== TG 20:1_34:3 ==

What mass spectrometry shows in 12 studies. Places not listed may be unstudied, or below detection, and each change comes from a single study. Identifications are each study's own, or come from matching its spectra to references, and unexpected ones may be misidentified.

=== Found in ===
  blood plasma (Homo sapiens)	4 studies
  blood serum (Homo sapiens)	1 study
  umbilical cord blood plasma (Homo sapiens)	1 study
  MCF-7 cells (Homo sapiens)	1 study
  T-47D cells (Homo sapiens)	1 study
  A549 cells (Homo sapiens)	1 study
  liver (Mus musculus)	1 study
  white adipose tissue (Myotis lucifugus)	1 study
  liver (Rattus norvegicus)	1 study

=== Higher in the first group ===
  TLR2 ligand (48 h) vs no ligand, both preloaded with acetylated LDL — bone marrow-derived macrophages from male C57BL/6J mice — 1.9× (n=4)
  TLR3 ligand (48 h) vs no ligand, both preloaded with acetylated LDL — bone marrow-derived macrophages from male C57BL/6J mice — 4.3× (n=4)
  TLR4 ligand (48 h) vs no ligand, both preloaded with acetylated LDL — bone marrow-derived macrophages from male C57BL/6J mice — 7.4× (n=4)
  TLR7 ligand (48 h) vs no ligand, both preloaded with acetylated LDL — bone marrow-derived macrophages from male C57BL/6J mice — 6.8× (n=4)
  TLR9 ligand (48 h) vs no ligand, both preloaded with acetylated LDL — bone marrow-derived macrophages from male C57BL/6J mice — 2.3× (n=4)
  palbociclib (200 nM, 7 days) vs DMSO — human MCF-7 breast cancer cells — 1.6× (n=4)
  giredestrant plus palbociclib (7 days) vs DMSO — human MCF-7 breast cancer cells — 3.2× (n=4)

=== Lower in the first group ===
  giredestrant plus palbociclib (7 days) vs DMSO — human T-47D breast cancer cells — 1.9× (n=4)